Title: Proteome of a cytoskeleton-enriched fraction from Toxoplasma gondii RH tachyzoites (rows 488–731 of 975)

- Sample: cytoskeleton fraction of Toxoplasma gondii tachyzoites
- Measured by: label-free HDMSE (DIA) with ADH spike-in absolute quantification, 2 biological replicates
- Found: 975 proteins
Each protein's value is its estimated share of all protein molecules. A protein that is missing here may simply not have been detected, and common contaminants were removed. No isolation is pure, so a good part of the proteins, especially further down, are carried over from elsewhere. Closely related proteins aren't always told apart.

488. TGGT1_235540 – Putative eukaryotic initiation factor-2 beta; 0.031%, found in 1 of 2
489. TGGT1_267090 – Mitochondrial outer membrane transport complex Sam37/metaxin N-terminal domain-containing protein; 0.031%
490. TGGT1_260320 – Noc2p family protein; 0.031%
491. TGGT1_288530 – NOL1/NOP2/sun family protein; 0.03%
492. TGGT1_273960 – Chaperonin GroS protein; 0.03%
493. TGGT1_256970 – Putative vacuolar ATP synthase subunit A; 0.03%
494. TGGT1_225120 – Uncharacterized protein; 0.03%
495. TGGT1_292080 – Leucyl-tRNA synthetase; 0.03%, found in 1 of 2
496. TGGT1_226860 – SAG-related sequence SRS67; 0.03%
497. TGGT1_225930 – Triosephosphate isomerase; 0.03%, found in 1 of 2
498. TGGT1_276140 – ADP ribosylation factor ARF1; 0.029%, found in 1 of 2
499. TGGT1_206590 – Calcium-dependent protein kinase CDPK2A; 0.029%
500. TGGT1_266990 – Coatomer subunit beta; 0.029%
501. TGGT1_239490 – 2-oxoisovalerate dehydrogenase subunit alpha; 0.029%, found in 1 of 2
502. TGGT1_270250 – Dense granule protein GRA1; 0.029%, found in 1 of 2
503. PSD1mt – Phosphatidylserine decarboxylase proenzyme 1, mitochondrial; 0.029%
504. TGGT1_234380 – Uncharacterized protein; 0.029%
505. TGGT1_280700 – Arginine decarboxylase; 0.029%
506. TGGT1_215980 – Transmembrane protein; 0.029%, found in 1 of 2
507. TGGT1_290920 – Oxidoreductase_ 2OG-Fe(II) oxygenase family protein; 0.028%
508. TGGT1_227060 – Uncharacterized protein; 0.028%
509. TGGT1_224060 – Putative thioredoxin; 0.028%
510. TGGT1_262730 – Rhoptry protein ROP16; 0.028%
511. TGGT1_291930 – RNA recognition motif-containing protein; 0.028%, found in 1 of 2
512. TGGT1_214840 – AP2 domain transcription factor AP2X-7; 0.028%
513. TGGT1_240570 – Transmembrane protein; 0.027%
514. TGGT1_300060 – Signal peptidase subunit protein; 0.027%, found in 1 of 2
515. TGGT1_237180 – Uncharacterized protein; 0.027%
516. TGGT1_251780 – Heat shock protein; 0.027%
517. TGGT1_305860 – Calcium-dependent protein kinase CDPK3; 0.027%
518. TGGT1_288360 – Tryptophanyl-tRNA synthetase (TrpRS2); 0.027%
519. TGGT1_219550 – Dihydrolipoyllysine-residue succinyltransferase component of oxoglutarate dehydrogenase; 0.027%
520. TGGT1_312210 – Transmembrane protein; 0.027%, found in 1 of 2
521. TGGT1_240280 – S1/P1nuclease; 0.027%
522. TGGT1_314400 – Putative pyruvate dehydrogenase E1 component_ beta subunit; 0.026%, found in 1 of 2
523. TGGT1_280610 – Signal recognition particle receptor alpha subunit; 0.026%
524. TGGT1_311240 – Putative DnaJ family chaperone; 0.026%
525. TGGT1_261440 – ARM repeats containing protein; 0.026%
526. TGGT1_312600 – Heat shock protein HSP21; 0.026%
527. TGGT1_212240 – Tubulin beta chain; 0.026%
528. TGGT1_263870 – Glutamate-tRNA ligase; 0.025%
529. TGGT1_313100 – Signal recognition particle SRP54 protein; 0.025%
530. TGGT1_312050 – Putative small GTPase Rab2; 0.025%, found in 1 of 2
531. TGGT1_212260 – Sjogren's syndrome/scleroderma autoantigen 1 (Autoantigen p27) protein; 0.025%
532. TGGT1_294800B – Putative elongation factor 1-alpha (EF-1-ALPHA); 0.025%, found in 1 of 2
533. TGGT1_258060 – Putative myosin heavy chain; 0.025%
534. TGGT1_320480 – Rab11b; 0.025%
535. TGGT1_310860 – U5 snRNP-specific protein; 0.025%, found in 1 of 2
536. TGGT1_290730 – CS domain-containing protein; 0.025%, found in 1 of 2
537. TGGT1_251170 – KRUF family protein; 0.025%
538. TGGT1_411630 – Disulfide-isomerase domain protein; 0.025%, found in 1 of 2
539. TGGT1_238040A – Protein disulfide-isomerase domain-containing protein; 0.024%
540. TGGT1_247410 – Transmembrane protein; 0.024%
541. TGGT1_262640 – Cg8 family protein; 0.024%, found in 1 of 2
542. TGGT1_220390 – Transmembrane protein; 0.024%
543. TGGT1_294980 – Transmembrane protein; 0.024%
544. TGGT1_230380 – Protein translocation complex_ SEC61 gamma subunit; 0.024%
545. TGGT1_221870 – Uncharacterized protein; 0.024%
546. TGGT1_224520 – Alveolin domain containing intermediate filament IMC8; 0.024%
547. TGGT1_257990 – Putative heat shock protein 101; 0.024%
548. TGGT1_243200 – Uncharacterized protein; 0.024%
549. TGGT1_312990 – RNA helicase; 0.024%
550. TGGT1_259640 – Nucleoporin autopeptidase; 0.024%, found in 1 of 2
551. TGGT1_321640 – Cell division protein CDC48AP; 0.023%
552. TGGT1_229140 – MaoC family domain-containing protein; 0.023%, found in 1 of 2
553. TGGT1_291880 – Uncharacterized protein; 0.023%, found in 1 of 2
554. TGGT1_202200 – Inositol polyphosphate-related phosphatase domain-containing protein; 0.023%
555. TGGT1_293060 – SPRY domain-containing protein; 0.023%, found in 1 of 2
556. TGGT1_216730 – MCM2/3/5 family protein; 0.023%, found in 1 of 2
557. TGGT1_201780 – Microneme protein MIC2; 0.023%, found in 1 of 2
558. TGGT1_291680 – Protein transport protein SEC23; 0.023%, found in 1 of 2
559. TGGT1_305850 – RNA recognition motif-containing protein; 0.023%
560. TGGT1_262010 – Calmodulin CAM2; 0.023%
561. TGGT1_297830 – Uncharacterized protein; 0.023%
562. TGGT1_208370 – Putative myosin heavy chain; 0.023%, found in 1 of 2
563. TGGT1_259660 – Orotate phosphoribosyltransferase; 0.022%
564. TGGT1_293570 – Putative translocation protein sec62; 0.022%, found in 1 of 2
565. TGGT1_228000 – Putative splicing factor 3A subunit 2; 0.022%, found in 1 of 2
566. TGGT1_238950 – Putative fatty acyl-CoA desaturase; 0.022%
567. TGGT1_248810 – Nuclear factor NF7; 0.022%, found in 1 of 2
568. TGGT1_233520 – ATP-dependent RNA helicase; 0.022%
569. TGGT1_319850 – Splicing factor U2AF family SnRNP auxilary factor large subunit_ RRM domain-containing protein; 0.022%, found in 1 of 2
570. TGGT1_201700 – WD domain_ G-beta repeat-containing protein; 0.022%, found in 1 of 2
571. TGGT1_216680 – Ankyrin repeat-containing protein; 0.022%
572. TGGT1_244440 – Nucleoside transporter protein; 0.022%, found in 1 of 2
573. TGGT1_273090 – Cell division protein CDC48CY; 0.022%
574. TGGT1_300280 – LSM domain-containing protein; 0.021%
575. TGGT1_240590 – DNA-directed RNA polymerase II RPB5; 0.021%
576. TGGT1_214200 – WD domain_ G-beta repeat-containing protein; 0.021%, found in 1 of 2
577. TGGT1_229640 – Uncharacterized protein; 0.021%, found in 1 of 2
578. TGGT1_204480 – Thioredoxin domain-containing protein; 0.021%
579. TGGT1_270320 – Protein phosphatase 2C domain-containing protein; 0.021%, found in 1 of 2
580. TGGT1_217880 – Putative RNA-binding protein Nova-1; 0.021%, found in 1 of 2
581. TGGT1_320300 – Putative SWI2/SNF2 Brahma; 0.021%, found in 1 of 2
582. TGGT1_210360 – DEAD (Asp-Glu-Ala-Asp) box polypeptide 41 family protein; 0.021%
583. TGGT1_219310 – DnaK family protein; 0.021%
584. TGGT1_226250 – DEAD (Asp-Glu-Ala-Asp) box polypeptide DDX3X; 0.021%, found in 1 of 2
585. TGGT1_241170 – K Homology domain-containing protein; 0.021%
586. TGGT1_286230 – Uncharacterized protein; 0.021%
587. TGGT1_289690 – Glyceraldehyde-3-phosphate dehydrogenase; 0.02%, found in 1 of 2
588. TGGT1_312110 – Apicoplast-associated thioredoxin family protein Atrx1; 0.02%, found in 1 of 2
589. TGGT1_294360 – Putative ubiquitin specific protease 39 isoform 2; 0.02%
590. TGGT1_269690 – Transmembrane protein; 0.02%
591. TGGT1_295410 – Transcription initiation factor TFIID complex subunit TAF6; 0.02%
592. TGGT1_239820 – D-3-phosphoglycerate dehydrogenase; 0.02%, found in 1 of 2
593. TGGT1_255500 – Tetratricopeptide repeat protein 26; 0.02%, found in 1 of 2
594. TGGT1_211680 – Protein disulfide-isomerase; 0.02%
595. TGGT1_235380 – Uncharacterized protein; 0.02%
596. TGGT1_237010 – RAP domain-containing protein; 0.02%
597. TGGT1_277850 – Trypsin domain-containing protein; 0.02%
598. TGGT1_310010 – Rhoptry neck protein RON1; 0.02%, found in 1 of 2
599. TGGT1_262380 – Elongation factor Tu; 0.02%
600. TGGT1_226410 – EF-1 guanine nucleotide exchange domain-containing protein; 0.02%, found in 1 of 2
601. TGGT1_321440 – SWI2/SNF2 ISWI-like SANT; 0.02%
602. TGGT1_230410 – Peroxiredoxin PRX3; 0.02%, found in 1 of 2
603. TGGT1_213910 – Transmembrane protein; 0.02%, found in 1 of 2
604. TGGT1_207640 – Isoleucyl-tRNA synthetase family protein; 0.02%, found in 1 of 2
605. TGGT1_231070 – Protein kinase; 0.02%
606. TGGT1_288860 – RuvB-like helicase; 0.019%
607. TGGT1_289000 – Uncharacterized protein; 0.019%
608. TGGT1_313230 – Eukaryotic initiation factor-2_ alpha subunit; 0.019%, found in 1 of 2
609. TGGT1_244310 – GTP-binding protein; 0.019%, found in 1 of 2
610. TGGT1_274120 – Uncharacterized protein; 0.019%
611. TGGT1_212310 – V-type proton ATPase proteolipid subunit; 0.019%, found in 1 of 2
612. TGGT1_290670 – Leucyl aminopeptidase LAP; 0.018%
613. TGGT1_245670 – Pyruvate dehydrogenase E1 component subunit alpha; 0.018%, found in 1 of 2
614. TGGT1_201660 – Uncharacterized protein; 0.018%, found in 1 of 2
615. TGGT1_316255 – Uncharacterized protein; 0.018%, found in 1 of 2
616. TGGT1_213392 – Surface antigen repeat-containing protein; 0.018%, found in 1 of 2
617. TGGT1_308000 – Gpi16 subunit_ GPI transamidase component protein; 0.018%
618. TGGT1_298020 – DEAD-family helicase; 0.018%
619. TGGT1_242330 – Ribosomal protein RPS5; 0.018%, found in 1 of 2
620. TGGT1_313370 – Leucine rich repeat protein; 0.018%, found in 1 of 2
621. TGGT1_312230 – DNA topoisomerase 2; 0.017%
622. TGGT1_202550 – NLI interacting factor family phosphatase; 0.017%, found in 1 of 2
623. TGGT1_209108 – Uncharacterized protein; 0.017%, found in 1 of 2
624. TGGT1_240810 – Transporter; 0.017%
625. TGGT1_312220 – Putative mitochondrial inner membrane translocase subunit TIM17; 0.017%
626. TGGT1_254470 – Transmembrane protein; 0.017%
627. TGGT1_209060 – Thrombospondin type 1 domain-containing protein; 0.017%, found in 1 of 2
628. TGGT1_280560 – Selenide_ water dikinase; 0.017%, found in 1 of 2
629. TGGT1_268570 – Zinc finger (CCCH type) motif-containing protein; 0.017%, found in 1 of 2
630. TGGT1_310900 – AP2 domain transcription factor AP2XI-2; 0.017%, found in 1 of 2
631. TGGT1_202610 – Protein phosphatase 2C domain-containing protein; 0.017%
632. TGGT1_235930 – Domain K-type RNA binding proteins family protein; 0.017%, found in 1 of 2
633. TGGT1_214440 – 4'-phosphopantetheinyl transferase superfamily protein; 0.017%, found in 1 of 2
634. TGGT1_319550 – Putative membrane protein C17G8.08c; 0.017%, found in 1 of 2
635. TGGT1_263710 – O-acyltransferase; 0.017%, found in 1 of 2
636. TGGT1_204160 – GYF domain-containing protein; 0.016%
637. TGGT1_248670 – V-type H(+)-translocating pyrophosphatase VP1; 0.016%, found in 1 of 2
638. TGGT1_215910 – Bacterial alpha-2-macroglobulin MG10 domain-containing protein; 0.016%, found in 1 of 2
639. TGGT1_261480 – Phosphatidyl serine synthase; 0.016%
640. TGGT1_203990 – Rhoptry protein ROP12; 0.016%, found in 1 of 2
641. TGGT1_232350 – Lactate dehydrogenase LDH1; 0.016%
642. TGGT1_243920 – Putative DNA replication licensing factor MCM5; 0.016%, found in 1 of 2
643. TGGT1_313910 – RNA recognition motif 2 protein; 0.016%, found in 1 of 2
644. TGGT1_202890 – Uncharacterized protein; 0.016%, found in 1 of 2
645. TGGT1_215590 – Succinate dehydrogenase [ubiquinone] flavoprotein subunit_ mitochondrial; 0.016%
646. TGGT1_253040 – Actin-related protein ARP4A; 0.016%
647. TGGT1_261460 – FACT complex subunit SSRP1; 0.016%, found in 1 of 2
648. TGGT1_229250A – Ribosomal protein RPL28; 0.016%, found in 1 of 2
649. TGGT1_270930 – Transcription factor/nuclear export subunit 2; 0.016%, found in 1 of 2
650. TGGT1_297430 – Chromatin target of PRMT1 protein C-terminal domain-containing protein; 0.016%, found in 1 of 2
651. TGGT1_239890 – SCP family extracellular subfamily protein; 0.016%, found in 1 of 2
652. TGGT1_285510 – CHCH domain-containing protein; 0.015%, found in 1 of 2
653. TGGT1_313190 – Rab18/RabC-family small GTPase; 0.015%, found in 1 of 2
654. TGGT1_304710 – Putative eukaryotic peptide chain release factor; 0.015%, found in 1 of 2
655. TGGT1_308890 – Transcription elongation factor SPT6; 0.015%, found in 1 of 2
656. TGGT1_203240 – C2 domain-containing protein; 0.015%, found in 1 of 2
657. TGGT1_218520 – Microneme protein MIC6; 0.015%, found in 1 of 2
658. TGGT1_243540 – WD domain_ G-beta repeat-containing protein; 0.015%, found in 1 of 2
659. TGGT1_283710 – Longevity-assurance protein (LAG1) domain-containing protein; 0.015%, found in 1 of 2
660. TGGT1_229210 – Putative small nuclear ribonucleoprotein polypeptide A; 0.015%, found in 1 of 2
661. TGGT1_261520 – Putative nucleolar GTP-binding protein 1; 0.015%, found in 1 of 2
662. TGGT1_222000 – Brix domain-containing protein; 0.015%
663. TGGT1_294350 – DEAD/DEAH box helicase domain-containing protein; 0.015%, found in 1 of 2
664. TGGT1_310070 – Putative methyltransferase; 0.015%, found in 1 of 2
665. lipA – Lipoyl synthase_ apicoplast; 0.015%, found in 1 of 2
666. TGGT1_313830 – AARP2CN (NUC121) domain-containing protein; 0.015%, found in 1 of 2
667. TGGT1_266640 – Acetyl-coenzyme A synthetase; 0.015%, found in 1 of 2
668. TGGT1_264660 – SAG-related sequence SRS44; 0.015%, found in 1 of 2
669. TGGT1_308810B – Rhoptry neck protein RON9; 0.014%, found in 1 of 2
670. TGGT1_411350 – Rhoptry kinase family (Incomplete catalytic triad) protein; 0.014%, found in 1 of 2
671. TGGT1_243460 – Uncharacterized protein; 0.014%, found in 1 of 2
672. TGGT1_300140 – Putative elongation factor 1-gamma; 0.014%, found in 1 of 2
673. TGGT1_216120 – Uncharacterized protein; 0.014%, found in 1 of 2
674. TGGT1_300020 – ATP-dependent metallopeptidase HflB subfamily protein; 0.014%, found in 1 of 2
675. TGGT1_226690 – Transmembrane protein; 0.014%, found in 1 of 2
676. TGGT1_244000 – RNA helicase; 0.014%, found in 1 of 2
677. TGGT1_242380 – Elongation of fatty acids protein; 0.014%, found in 1 of 2
678. TGGT1_314480 – Uncharacterized protein; 0.014%, found in 1 of 2
679. TGGT1_260630 – DnaJ family Sec63 protein; 0.014%
680. TGGT1_319640 – Transmembrane protein; 0.014%, found in 1 of 2
681. TGGT1_254365 – Phosphatidate cytidylyltransferase; 0.014%, found in 1 of 2
682. TGGT1_223140 – tRNA binding domain-containing protein; 0.014%, found in 1 of 2
683. TGGT1_243560 – CCDC81 HU domain-containing protein; 0.014%, found in 1 of 2
684. TGGT1_227600 – Ribosomal protein RPL34; 0.014%, found in 1 of 2
685. TGGT1_213050 – Uncharacterized protein; 0.014%, found in 1 of 2
686. TGGT1_245710 – Putative phosphatidylinositol-4-phosphate 5-kinase; 0.014%, found in 1 of 2
687. TGGT1_305270 – Transmembrane protein; 0.014%
688. TGGT1_262935 – Uncharacterized protein; 0.014%, found in 1 of 2
689. TGGT1_217530 – Transmembrane protein; 0.013%, found in 1 of 2
690. TGGT1_226580 – Transmembrane protein; 0.013%, found in 1 of 2
691. TGGT1_235990 – Uncharacterized protein; 0.013%, found in 1 of 2
692. TGGT1_242800 – Putative ribosome biogenesis protein NSA2; 0.013%, found in 1 of 2
693. TGGT1_305980 – Pyruvate dehydrogenase complex subunit PDH-E3I; 0.013%, found in 1 of 2
694. TGGT1_316140 – Reactive oxygen species modulator 1; 0.013%, found in 1 of 2
695. TGGT1_320030 – Uncharacterized protein; 0.013%, found in 1 of 2
696. TGGT1_246720 – Uncharacterized protein; 0.013%
697. TGGT1_254870 – Uncharacterized protein; 0.013%, found in 1 of 2
698. TGGT1_306210 – RNA polymerase II accessory factor CDC73; 0.013%
699. TGGT1_288830 – NADH dehydrogenase (NDH2-II); 0.013%
700. TGGT1_289300 – Methionyl-tRNA synthetase; 0.013%, found in 1 of 2
701. TGGT1_217740 – 3-ketoacyl-(Acyl-carrier-protein) reductase; 0.013%
702. TGGT1_243550 – Putative H-SHIPPO 1; 0.013%, found in 1 of 2
703. TGGT1_314820 – Putative atp synthase F1_ epsilon subunit; 0.013%, found in 1 of 2
704. TGGT1_313020 – STAS domain-containing protein; 0.013%, found in 1 of 2
705. TGGT1_273870 – SWI2/SNF2 ISWI-like (AT hook); 0.013%
706. TGGT1_219800 – Putative vacuolar ATP synthase subunit b; 0.013%
707. TGGT1_242070 – cAMP-dependent protein kinase regulatory subunit; 0.013%
708. TGGT1_305120 – Transporter_ solute:sodium symporter (SSS) family protein; 0.013%, found in 1 of 2
709. TGGT1_246930 – Calmodulin CAM1; 0.012%, found in 1 of 2
710. TGGT1_213030 – Clathrin light chain; 0.012%, found in 1 of 2
711. TGGT1_218220 – Putative cell-cycle-associated protein kinase CDK; 0.012%, found in 1 of 2
712. TGGT1_318460 – P-type ATPase A domain-containing protein; 0.012%, found in 1 of 2
713. TGGT1_216620 – EF hand domain-containing protein; 0.012%, found in 1 of 2
714. TGGT1_253700 – Transporter_ major facilitator family protein; 0.012%, found in 1 of 2
715. TGGT1_249390 – Glutamate/leucine/phenylalanine/valine dehydrogenase family protein; 0.012%, found in 1 of 2
716. TGGT1_229750 – Fms-interacting protein; 0.012%, found in 1 of 2
717. TGGT1_251880 – tRNA synthetases class I family protein; 0.012%, found in 1 of 2
718. TGGT1_208030 – Microneme protein MIC4; 0.012%, found in 1 of 2
719. TGGT1_211260 – Rhoptry kinase family protein ROP26 (Incomplete catalytic triad); 0.012%
720. TGGT1_279330 – DEAD/DEAH box helicase family protein; 0.012%, found in 1 of 2
721. TGGT1_217480 – Uncharacterized protein; 0.012%, found in 1 of 2
722. TGGT1_205010 – Putative U2 small nuclear ribonucleoprotein family protein; 0.012%, found in 1 of 2
723. TGGT1_270770 – PWI domain-containing protein; 0.012%, found in 1 of 2
724. TGGT1_319910 – WD domain_ G-beta repeat-containing protein; 0.012%, found in 1 of 2
725. TGGT1_227800 – EF hand domain-containing protein; 0.012%, found in 1 of 2
726. TGGT1_232390 – 18S rRNA biogenesis protein RCL1 protein; 0.012%, found in 1 of 2
727. TGGT1_203400 – Transmembrane protein; 0.012%
728. TGGT1_238190 – DNA-directed RNA polymerase II RPB3; 0.012%, found in 1 of 2
729. TGGT1_218960 – AP2 domain transcription factor AP2XII-1; 0.012%, found in 1 of 2
730. TGGT1_288040 – Uncharacterized protein; 0.012%, found in 1 of 2
731. TGGT1_233120 – AP2 domain transcription factor AP2VIII-2; 0.012%, found in 1 of 2